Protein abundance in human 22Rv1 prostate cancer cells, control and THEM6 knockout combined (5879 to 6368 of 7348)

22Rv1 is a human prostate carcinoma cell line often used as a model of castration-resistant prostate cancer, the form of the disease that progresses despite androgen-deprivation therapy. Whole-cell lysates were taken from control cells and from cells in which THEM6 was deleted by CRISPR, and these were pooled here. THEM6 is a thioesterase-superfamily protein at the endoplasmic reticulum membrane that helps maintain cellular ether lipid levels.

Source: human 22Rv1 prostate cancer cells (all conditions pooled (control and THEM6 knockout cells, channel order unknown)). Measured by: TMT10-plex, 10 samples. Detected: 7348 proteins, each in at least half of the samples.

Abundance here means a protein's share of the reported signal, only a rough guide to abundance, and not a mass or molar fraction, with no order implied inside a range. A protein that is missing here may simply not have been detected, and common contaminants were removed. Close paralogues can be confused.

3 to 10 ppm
- ABRAXAS1 BRCA1-A complex subunit Abraxas 1
- ACP6 Lysophosphatidic acid phosphatase type 6
- ACTMAP Actin maturation protease
- ADAT3 Probable inactive tRNA-specific adenosine deaminase-like protein 3
- ADCK1 AarF domain-containing protein kinase 1
- ADGRB1 Adhesion G protein-coupled receptor B1
- ADGRL3 Adhesion G protein-coupled receptor L3
- ADPGK ADP-dependent glucokinase
- AGTPBP1 Cytosolic carboxypeptidase 1
- AHCYL2 Adenosylhomocysteinase 3
- AHI1 Jouberin
- AJUBA LIM domain-containing protein ajuba
- AK7 Adenylate kinase 7
- ALKBH8 tRNA (carboxymethyluridine(34)-5-O)-methyltransferase ALKBH8
- ALS2 Alsin
- ANAPC10 Anaphase-promoting complex subunit 10
- ANKRD13D Ankyrin repeat domain-containing protein 13D
- ANKRD49 Ankyrin repeat domain-containing protein 49
- ANKRD50 Ankyrin repeat domain-containing protein 50
- ANP32E Acidic leucine-rich nuclear phosphoprotein 32 family member E
- AOC1 Diamine oxidase [copper-containing]
- AP5M1 AP-5 complex subunit mu-1
- APH1A Gamma-secretase subunit APH-1A
- APLP1 Amyloid beta precursor like protein 1
- ARFRP1 ADP-ribosylation factor-related protein 1
- ARHGAP11A Rho GTPase-activating protein 11A
- ARHGAP21 Rho GTPase-activating protein 21
- ARID3A AT-rich interactive domain-containing protein 3A
- ARRB2 Beta-arrestin-2
- ARV1 Protein ARV1
- ASCC1 Activating signal cointegrator 1 complex subunit 1
- ASDURF ASNSD1 upstream open reading frame protein
- ASPM Abnormal spindle-like microcephaly-associated protein
- ATF2 Cyclic AMP-dependent transcription factor ATF-2
- ATF7 Cyclic AMP-dependent transcription factor ATF-7
- ATG4A Cysteine protease ATG4A
- ATG5 Autophagy protein 5
- ATP13A2 Polyamine-transporting ATPase 13A2
- ATP9A Probable phospholipid-transporting ATPase IIA
- B3GALNT2 UDP-GalNAc:beta-1,3-N-acetylgalactosaminyltransferase 2
- B4GALT4 Beta-1,4-galactosyltransferase 4
- BACH1 Transcription regulator protein BACH1
- BAP1 Ubiquitin carboxyl-terminal hydrolase BAP1
- BCCIP BRCA2 and CDKN1A-interacting protein
- BICDL2 BICD family-like cargo adapter 2
- BMPR2 Bone morphogenetic protein receptor type-2
- BORCS7 BLOC-1-related complex subunit 7
- BRCC3 Lys-63-specific deubiquitinase BRCC36
- BRMS1 Breast cancer metastasis-suppressor 1
- BRMS1L Breast cancer metastasis-suppressor 1-like protein
- BRPF3 Bromodomain and PHD finger-containing protein 3
- C2CD3 C2 domain-containing protein 3
- CACNA2D2 Voltage-dependent calcium channel subunit alpha-2/delta-2
- CALHM2 Calcium homeostasis modulator protein 2
- CALML4 Calmodulin-like protein 4
- CAMKK1 Calcium/calmodulin-dependent protein kinase kinase 1
- CAMLG Guided entry of tail-anchored proteins factor CAMLG
- CAPN5 Calpain-5
- CASP8 Caspase-8
- CASP9 Caspase-9
- CBY1 Protein chibby homolog 1
- CC2D1A Coiled-coil and C2 domain-containing protein 1A
- CCDC9B Coiled-coil domain-containing protein 9B
- CCN1 CCN family member 1
- CCNE1 G1/S-specific cyclin-E1
- CCNE2 G1/S-specific cyclin-E2
- CCNY Cyclin-Y
- CD99L2 CD99 antigen-like protein 2
- CDKN2C Cyclin-dependent kinase 4 inhibitor C
- CDKN3 Cyclin-dependent kinase inhibitor 3
- CDS1 Phosphatidate cytidylyltransferase 1
- CELSR3 Cadherin EGF LAG seven-pass G-type receptor 3
- CENPL Centromere protein L
- CENPT Centromere protein T
- CEP164 Centrosomal protein of 164 kDa
- CERS5 Ceramide synthase 5
- CES2 Cocaine esterase
- CHPT1 Cholinephosphotransferase 1
- CINP Cyclin-dependent kinase 2-interacting protein
- CIR1 Corepressor interacting with RBPJ 1
- CLCN3 H(+)/Cl(-) exchange transporter 3
- CMC1 COX assembly mitochondrial protein homolog
- CNN3 Calponin-3
- CNTROB Centrobin
- COA1 Cytochrome c oxidase assembly factor 1 homolog
- COBLL1 Cordon-bleu protein-like 1
- COL1A1 Collagen alpha-1(I) chain
- COMMD7 COMM domain-containing protein 7
- COP1 E3 ubiquitin-protein ligase COP1
- CRACDL CRACD-like protein
- CRBN Protein cereblon
- CREB3L4 Cyclic AMP-responsive element-binding protein 3-like protein 4
- CRIPT Cysteine-rich PDZ-binding protein
- CRTC1 CREB-regulated transcription coactivator 1
- CRY1 Cryptochrome-1
- CSTF1 Cleavage stimulation factor subunit 1
- CTDSP1 Carboxy-terminal domain RNA polymerase II polypeptide A small phosphatase 1
- CTSL/CTSL3P/CTSK/… Procathepsin L
- CTU1 Cytoplasmic tRNA 2-thiolation protein 1
- DALRD3 DALR anticodon-binding domain-containing protein 3
- DBNL Drebrin-like protein
- DCAF15 DDB1- and CUL4-associated factor 15
- DCTN6 Dynactin subunit 6
- DENND1B DENN domain-containing protein 1B
- DENND2D DENN domain-containing protein 2D
- DEPDC1 DEP domain-containing protein 1A
- DHDDS Dehydrodolichyl diphosphate synthase complex subunit DHDDS
- DHRS3 Short-chain dehydrogenase/reductase 3
- DNA2 DNA replication ATP-dependent helicase/nuclease DNA2
- DNAH11 Dynein axonemal heavy chain 11
- DNAJC6 Auxilin
- DNM3 Dynamin-3
- DPAGT1 UDP-N-acetylglucosamine--dolichyl-phosphate N-acetylglucosaminephosphotransferase
- DPH6 Diphthine--ammonia ligase
- DPM3 Dolichol-phosphate mannosyltransferase subunit 3
- DPYSL5 Dihydropyrimidinase-related protein 5
- DSN1 Kinetochore-associated protein DSN1 homolog
- DTWD2 tRNA-uridine aminocarboxypropyltransferase 2
- DXO Decapping and exoribonuclease protein
- DYNLRB1 Dynein light chain roadblock-type 1
- DYNLT1 Dynein light chain Tctex-type 1
- EBAG9 Receptor-binding cancer antigen expressed on SiSo cells
- ECE1 Endothelin-converting enzyme 1
- EFNB1 Ephrin-B1
- EHD3 EH domain-containing protein 3
- EHF ETS homologous factor
- EIF2AK3 Eukaryotic translation initiation factor 2-alpha kinase 3
- EIF4EBP1 Eukaryotic translation initiation factor 4E-binding protein 1
- EIF4EBP2 Eukaryotic translation initiation factor 4E-binding protein 2
- ELF1 ETS-related transcription factor Elf-1
- EML1 Echinoderm microtubule-associated protein-like 1
- EOGT EGF domain-specific O-linked N-acetylglucosamine transferase
- ERF ETS domain-containing transcription factor ERF
- EZHIP EZH inhibitory protein
- FAM118A Protein FAM118A
- FAM199X Protein FAM199X
- FAM241B Protein FAM241B
- FAM76A Protein FAM76A
- FAM89B Leucine repeat adapter protein 25
- FANCG Fanconi anemia group G protein
- FAS Tumor necrosis factor receptor superfamily member 6
- FASTKD1 FAST kinase domain-containing protein 1, mitochondrial
- FBH1 F-box DNA helicase 1
- FBXO28 F-box only protein 28
- FBXO4 F-box only protein 4
- FERMT2 Fermitin family homolog 2
- FHDC1 FH2 domain-containing protein 1
- FHIP2A FHF complex subunit HOOK interacting protein 2A
- FKRP Ribitol 5-phosphate transferase FKRP
- FLII Protein flightless-1 homolog
- FLYWCH1 FLYWCH-type zinc finger-containing protein 1
- FRAS1 Extracellular matrix organizing protein FRAS1
- FUT1 Galactoside alpha-(1,2)-fucosyltransferase 1
- GABPB1 GA-binding protein subunit beta-1
- GFPT2 Glutamine--fructose-6-phosphate aminotransferase [isomerizing] 2
- GIT2 ARF GTPase-activating protein GIT2
- GLCE D-glucuronyl C5-epimerase
- GLIPR2 Golgi-associated plant pathogenesis-related protein 1
- GLMP Glycosylated lysosomal membrane protein
- GM2A Ganglioside GM2 activator
- GON4L GON-4-like protein
- GPBP1 Vasculin
- GRTP1 Growth hormone-regulated TBC protein 1
- GTF2B Transcription initiation factor IIB
- GTPBP2 GTP-binding protein 2
- GUF1 Translation factor GUF1, mitochondrial
- HAUS2 HAUS augmin-like complex subunit 2
- HAUS7 HAUS augmin-like complex subunit 7
- HMOX2 Heme oxygenase 2
- HNRNPK Heterogeneous nuclear ribonucleoprotein K
- HSCB Iron-sulfur cluster co-chaperone protein HscB
- HSPA12A Heat shock 70 kDa protein 12A
- ICOSLG ICOS ligand
- IFRD1 Interferon-related developmental regulator 1
- IFT56 Intraflagellar transport protein 56
- IGFBP3 Insulin-like growth factor-binding protein 3
- INO80D INO80 complex subunit D
- INPP5F Phosphatidylinositide phosphatase SAC2
- IRAK1 Interleukin-1 receptor-associated kinase 1
- ITM2B Integral membrane protein 2B
- KAT6B Histone acetyltransferase KAT6B
- KCTD9 BTB/POZ domain-containing protein KCTD9
- KDM1B Lysine-specific histone demethylase 2
- KHK Ketohexokinase
- KIF26B Kinesin-like protein KIF26B
- KLHL22 Kelch-like protein 22
- KLHL36 Kelch-like protein 36
- KLHL42 Kelch-like protein 42
- LDLRAP1 Low density lipoprotein receptor adapter protein 1
- LGALSL Galectin-related protein
- LGMN Legumain
- LIG4 DNA ligase 4
- LIN37 Protein lin-37 homolog
- LIPE Hormone-sensitive lipase
- LRRC1 Leucine-rich repeat-containing protein 1
- LRRC58 Leucine-rich repeat-containing protein 58
- LSM4 U6 snRNA-associated Sm-like protein LSm4
- LTBP1 Latent-transforming growth factor beta-binding protein 1
- MACROD2 ADP-ribose glycohydrolase MACROD2
- MAF1 Repressor of RNA polymerase III transcription MAF1 homolog
- MAFK Transcription factor MafK
- MAGI3 Membrane-associated guanylate kinase, WW and PDZ domain-containing protein 3
- MANEAL Glycoprotein endo-alpha-1,2-mannosidase-like protein
- MAP2K7 Dual specificity mitogen-activated protein kinase kinase 7
- MAP3K11 Mitogen-activated protein kinase kinase kinase 11
- MAPKAPK3 MAP kinase-activated protein kinase 3
- MAPKAPK5 MAP kinase-activated protein kinase 5
- MARCHF6 E3 ubiquitin-protein ligase MARCHF6
- MBIP MAP3K12-binding inhibitory protein 1
- MCRIP1 Mapk-regulated corepressor-interacting protein 1
- MCUB Calcium uniporter regulatory subunit MCUb, mitochondrial
- MDM4 Protein Mdm4
- MED13 Mediator of RNA polymerase II transcription subunit 13
- MED21 Mediator of RNA polymerase II transcription subunit 21
- MED22 Mediator of RNA polymerase II transcription subunit 22
- MED25 Mediator of RNA polymerase II transcription subunit 25
- MED31 Mediator of RNA polymerase II transcription subunit 31
- METTL9 Protein-L-histidine N-pros-methyltransferase
- MEX3D RNA-binding protein MEX3D
- MFSD6 Major facilitator superfamily domain-containing protein 6
- MGAT5 Alpha-1,6-mannosylglycoprotein 6-beta-N-acetylglucosaminyltransferase A
- Mgu Uroporphyrinogen-III synthase
- MIGA2 Mitoguardin 2
- MKRN1 E3 ubiquitin-protein ligase makorin-1
- MLLT6 Protein AF-17
- MLPH Melanophilin
- MLXIPL Carbohydrate-responsive element-binding protein
- MLYCD Malonyl-CoA decarboxylase, mitochondrial
- MND1 Meiotic nuclear division protein 1 homolog
- MNX1 Motor neuron and pancreas homeobox protein 1
- MOCOS Molybdenum cofactor sulfurase
- MRE11 Double-strand break repair protein MRE11
- MRPL33 Large ribosomal subunit protein bL33m
- MTERF1 Transcription termination factor 1, mitochondrial
- MTFMT Methionyl-tRNA formyltransferase, mitochondrial
- MTHFSD Methenyltetrahydrofolate synthase domain-containing protein
- MTMR10 Myotubularin-related protein 10
- MTSS2 Protein MTSS 2
- MTURN Maturin
- MUL1 Mitochondrial ubiquitin ligase activator of NFKB 1
- MYBL2 Myb-related protein B
- MZT1 Mitotic-spindle organizing protein 1
- NAA80 N-alpha-acetyltransferase 80
- NADK NAD kinase
- NAT8L N-acetylaspartate synthetase
- NDE1 Nuclear distribution protein nudE homolog 1
- NDEL1 Nuclear distribution protein nudE-like 1
- NDRG1 Protein NDRG1
- NDRG4 Protein NDRG4
- NDUFA2 NADH dehydrogenase [ubiquinone] 1 alpha subcomplex subunit 2
- NDUFB3 NADH dehydrogenase [ubiquinone] 1 beta subcomplex subunit 3
- NDUFB7 NADH dehydrogenase [ubiquinone] 1 beta subcomplex subunit 7
- NECTIN3 Nectin-3
- NEO1 Neogenin
- NFKBIE NF-kappa-B inhibitor epsilon
- NFYB Nuclear transcription factor Y subunit beta
- NFYC Nuclear transcription factor Y subunit gamma
- NME7 Nucleoside diphosphate kinase homolog 7
- NMT2 Glycylpeptide N-tetradecanoyltransferase 2
- NOL3 Nucleolar protein 3
- NOMO1 BOS complex subunit NOMO1
- NOTCH2 Neurogenic locus notch homolog protein 2
- NOTCH3 Neurogenic locus notch homolog protein 3
- NPM2 Nucleoplasmin-2
- NPTX1 Neuronal pentraxin-1
- NR2C2 Nuclear receptor subfamily 2 group C member 2
- NRBP2 Nuclear receptor-binding protein 2
- NRGN Neurogranin
- NSMCE4A Non-structural maintenance of chromosomes element 4 homolog A
- NUBP1 Cytosolic Fe-S cluster assembly factor NUBP1
- NUMA1 Nuclear mitotic apparatus protein 1
- NUS1 Dehydrodolichyl diphosphate synthase complex subunit NUS1
- OCIAD2 OCIA domain-containing protein 2
- OGFOD2 2-oxoglutarate and iron-dependent oxygenase domain-containing protein 2
- ONECUT3/ONECUT1/ONECUT2 One cut domain family member 3
- OSCP1 Protein OSCP1
- OXLD1 Oxidoreductase-like domain-containing protein 1
- PANK1 Pantothenate kinase 1
- PANK2 Pantothenate kinase 2, mitochondrial
- PANK3 Pantothenate kinase 3
- PAPOLG Poly(A) polymerase gamma
- PARP16 Protein mono-ADP-ribosyltransferase PARP16
- PARS2 Probable proline--tRNA ligase, mitochondrial
- PATJ InaD-like protein
- PATZ1 POZ-, AT hook-, and zinc finger-containing protein 1
- PCNX3 Pecanex-like protein 3
- PDCD2 Programmed cell death protein 2
- PDSS2 All trans-polyprenyl-diphosphate synthase PDSS2
- PEX13 Peroxisomal membrane protein PEX13
- PHF1 PHD finger protein 1
- PHKG2 Phosphorylase b kinase gamma catalytic chain, liver/testis isoform
- PIAS2 E3 SUMO-protein ligase PIAS2
- PIBF1 Progesterone-induced-blocking factor 1
- PIGA Phosphatidylinositol N-acetylglucosaminyltransferase subunit A
- PIGM GPI alpha-1,4-mannosyltransferase I, catalytic subunit
- PIGO GPI ethanolamine phosphate transferase 3, catalytic subunit
- PIGQ Phosphatidylinositol N-acetylglucosaminyltransferase subunit Q
- PLEKHA3 Pleckstrin homology domain-containing family A member 3
- PLOD2 Procollagen-lysine,2-oxoglutarate 5-dioxygenase 2
- PNPLA2 Patatin-like phospholipase domain-containing protein 2
- PNPLA4 Patatin-like phospholipase domain-containing protein 4
- POLD4 DNA polymerase delta subunit 4
- POLE4 DNA polymerase epsilon subunit 4
- POLK DNA polymerase kappa
- POLR3GL DNA-directed RNA polymerase III subunit RPC7-like
- POT1 Protection of telomeres protein 1
- PPFIBP1 Liprin-beta-1
- PPP1R3D Protein phosphatase 1 regulatory subunit 3D
- PPP2R3A Serine/threonine-protein phosphatase 2A regulatory subunit B'' subunit alpha
- PRDM15 PR domain zinc finger protein 15
- PRDM2 PR domain zinc finger protein 2
- PRIMPOL DNA-directed primase/polymerase protein
- PRKACB cAMP-dependent protein kinase catalytic subunit beta
- PRKAG2 5'-AMP-activated protein kinase subunit gamma-2
- PRKCZ Protein kinase C zeta type
- PRNP Major prion protein
- PRRT3 Proline-rich transmembrane protein 3
- PRTFDC1 Phosphoribosyltransferase domain-containing protein 1
- PSD3 PH and SEC7 domain-containing protein 3
- PTAR1 Protein prenyltransferase alpha subunit repeat-containing protein 1
- PTBP3 Polypyrimidine tract-binding protein 3
- PTCD2 Pentatricopeptide repeat-containing protein 2, mitochondrial
- PTPN18 Tyrosine-protein phosphatase non-receptor type 18
- PTPRB Receptor-type tyrosine-protein phosphatase beta
- PWWP3A PWWP domain-containing DNA repair factor 3A
- PYROXD2 Pyridine nucleotide-disulfide oxidoreductase domain-containing protein 2
- PYURF Protein preY, mitochondrial
- QDPR Dihydropteridine reductase
- RAB32 Ras-related protein Rab-32
- RAB40C Ras-related protein Rab-40C
- RAD52 DNA repair protein RAD52 homolog
- RADIL Ras-associating and dilute domain-containing protein
- RANBP1 Ran-specific GTPase-activating protein
- RAP2C Ras-related protein Rap-2c
- RBFA Putative ribosome-binding factor A, mitochondrial
- RBM41 RNA-binding protein 41
- RBM4B RNA-binding protein 4B
- RBPMS RNA-binding protein with multiple splicing
- RBPMS2 RNA-binding protein with multiple splicing 2
- RCOR2 REST corepressor 2
- RELB Transcription factor RelB
- RETREG3 Reticulophagy regulator 3
- REXO1 RNA exonuclease 1 homolog
- RIMOC1 RAB7A-interacting MON1-CCZ1 complex subunit 1
- RING1 E3 ubiquitin-protein ligase RING1
- RIPK4 Receptor-interacting serine/threonine-protein kinase 4
- RLF Zinc finger protein Rlf
- ROBO1 Roundabout homolog 1
- ROGDI Protein rogdi homolog
- RPS6KB1 Ribosomal protein S6 kinase beta-1
- RPS6KC1 Ribosomal protein S6 kinase delta-1
- RPUSD1 RNA pseudouridylate synthase domain-containing protein 1
- RPUSD2 Pseudouridylate synthase RPUSD2
- RSPRY1 RING finger and SPRY domain-containing protein 1
- RWDD2B RWD domain-containing protein 2B
- RXRB Retinoic acid receptor RXR-beta
- SAC3D1 SAC3 domain-containing protein 1
- SASS6 Spindle assembly abnormal protein 6 homolog
- SCAND1 SCAN domain-containing protein 1
- SCAP Sterol regulatory element-binding protein cleavage-activating protein
- SEC14L2 SEC14-like protein 2
- SELENOH Selenoprotein H
- SEMA3C Semaphorin-3C
- SEPSECS O-phosphoseryl-tRNA(Sec) selenium transferase
- SEPTIN6 Septin-6
- SESTD1 SEC14 domain and spectrin repeat-containing protein 1
- SFMBT1 Scm-like with four MBT domains protein 1
- SH3KBP1 SH3 domain-containing kinase-binding protein 1
- SIDT2 SID1 transmembrane family member 2
- SIRT7 NAD-dependent protein deacetylase sirtuin-7
- SKI Ski oncogene
- SLC16A7 Monocarboxylate transporter 2
- SLC25A25 Mitochondrial adenyl nucleotide antiporter SLC25A25
- SLC2A13 Proton myo-inositol cotransporter
- SLC30A5 Proton-coupled zinc antiporter SLC30A5
- SLC35A5 UDP-sugar transporter protein SLC35A5
- SLC35E1 Solute carrier family 35 member E1
- SLC4A7 Sodium bicarbonate cotransporter 3
- SLC5A6 Sodium-dependent multivitamin transporter
- SLC7A11 Cystine/glutamate transporter
- SMIM1 Small integral membrane protein 1
- SNAPC2 snRNA-activating protein complex subunit 2
- SNF8 Vacuolar-sorting protein SNF8
- SNX18 Sorting nexin-18
- SOS2 Son of sevenless homolog 2
- SOWAHC Ankyrin repeat domain-containing protein SOWAHC
- SP1 Transcription factor Sp1
- SP2 Transcription factor Sp2
- SPA17 Sperm surface protein Sp17
- SPICE1 Spindle and centriole-associated protein 1
- SPINDOC Spindlin interactor and repressor of chromatin-binding protein
- SPNS1 Protein spinster homolog 1
- SPRTN DNA-dependent metalloprotease SPRTN
- SREBF1 Sterol regulatory element-binding protein 1
- SRR Serine racemase
- SS18L2 SS18-like protein 2
- SSH1 Protein phosphatase Slingshot homolog 1
- SSX2 Protein SSX2
- SSX2IP Afadin- and alpha-actinin-binding protein
- STAT2 Signal transducer and activator of transcription 2
- STAU1 Double-stranded RNA-binding protein Staufen homolog 1
- STK35 Serine/threonine-protein kinase 35
- STK39 STE20/SPS1-related proline-alanine-rich protein kinase
- STX17 Syntaxin-17
- STXBP5 Syntaxin-binding protein 5
- SUV39H2 Histone-lysine N-methyltransferase SUV39H2
- TAF5L TAF5-like RNA polymerase II p300/CBP-associated factor-associated factor 65 kDa subunit 5L
- TAF8 Transcription initiation factor TFIID subunit 8
- TAOK3 Serine/threonine-protein kinase TAO3
- TASP1 Threonine aspartase 1
- TAX1BP3 Tax1-binding protein 3
- TBC1D1 TBC1 domain family member 1
- TBC1D2 TBC1 domain family member 2A
- TBC1D31 TBC1 domain family member 31
- TBC1D8 TBC1 domain family member 8
- TBL1X/TBL1Y F-box-like/WD repeat-containing protein TBL1X
- TCEA2 Transcription elongation factor A protein 2
- TEFM Transcription elongation factor, mitochondrial
- TGFB1 Transforming growth factor beta-1 proprotein
- THAP12 52 kDa repressor of the inhibitor of the protein kinase
- TICAM1 TIR domain-containing adapter molecule 1
- TIGD1 Tigger transposable element-derived protein 1
- TIGD5 Tigger transposable element-derived protein 5
- TIMM17A Mitochondrial import inner membrane translocase subunit Tim17-A
- TLCD1 TLC domain-containing protein 1
- TMCC3 Transmembrane and coiled-coil domain protein 3
- TMED1 Transmembrane emp24 domain-containing protein 1
- TMEM115 Transmembrane protein 115
- TMEM143 Transmembrane protein 143
- TMEM161B Transmembrane protein 161B
- TMEM59 Transmembrane protein 59
- TMX4 Thioredoxin-related transmembrane protein 4
- TNC Tenascin
- TNIP1 TNFAIP3-interacting protein 1
- TNRC6A Trinucleotide repeat-containing gene 6A protein
- TOR2A Torsin-2A
- TPGS1 Tubulin polyglutamylase complex subunit 1
- TRAPPC13 Trafficking protein particle complex subunit 13
- TRIT1 tRNA dimethylallyltransferase
- TSR3 18S rRNA aminocarboxypropyltransferase
- TTC7B Tetratricopeptide repeat protein 7B
- TTF1 Transcription termination factor 1
- TTL Tubulin--tyrosine ligase
- TUBB2B Tubulin beta-2B chain
- TYW5 tRNA wybutosine-synthesizing protein 5
- UBE2E1 Ubiquitin-conjugating enzyme E2 E1
- UBE2E2 Ubiquitin-conjugating enzyme E2 E2
- UBE2F NEDD8-conjugating enzyme UBE2F
- UBIAD1 UbiA prenyltransferase domain-containing protein 1
- UNC45A Protein unc-45 homolog A
- USP1 Ubiquitin carboxyl-terminal hydrolase 1
- USP38 Ubiquitin carboxyl-terminal hydrolase 38
- VSIG10 V-set and immunoglobulin domain-containing protein 10
- VSTM2L V-set and transmembrane domain-containing protein 2-like protein
- WASHC2C WASH complex subunit 2C
- WDR41 WD repeat-containing protein 41
- WIZ Protein Wiz
- WRAP73 WD repeat-containing protein WRAP73
- XIAP E3 ubiquitin-protein ligase XIAP
- XPR1 Solute carrier family 53 member 1
- YAF2 YY1-associated factor 2
- ZBED5 Zinc finger BED domain-containing protein 5
- ZBTB33 Transcriptional regulator Kaiso
- ZBTB40 Zinc finger and BTB domain-containing protein 40
- ZC3HAV1L Zinc finger CCCH-type antiviral protein 1-like
- ZCCHC10 Zinc finger CCHC domain-containing protein 10
- ZCRB1 Zinc finger CCHC-type and RNA-binding motif-containing protein 1
- ZDHHC13 Palmitoyltransferase ZDHHC13
- ZDHHC20 Palmitoyltransferase ZDHHC20
- ZFAND5 AN1-type zinc finger protein 5
- ZFHX3 Zinc finger homeobox protein 3
- ZFYVE21 Zinc finger FYVE domain-containing protein 21
- ZGPAT Zinc finger CCCH-type with G patch domain-containing protein
- ZHX3 Zinc fingers and homeoboxes protein 3
- ZMIZ1 Zinc finger MIZ domain-containing protein 1
- ZMIZ2 Zinc finger MIZ domain-containing protein 2
- ZNF143 Zinc finger protein 143
- ZNF324/ZNF324B Zinc finger protein 324A
- ZNF407 Zinc finger protein 407
- ZNF503 Zinc finger protein 503
- ZNF564 Zinc finger protein 564
- ZNF579 Zinc finger protein 579
- ZNF644 Zinc finger protein 644
- ZNF652/ZBTB47 Zinc finger protein 652
- ZNF654 Zinc finger protein 654
- ZNF672 Zinc finger protein 672
- ZNF777 Zinc finger protein 777
- ZNF791 Zinc finger protein 791
- ZNF8 Zinc finger protein 8
- ZNRD2 Protein ZNRD2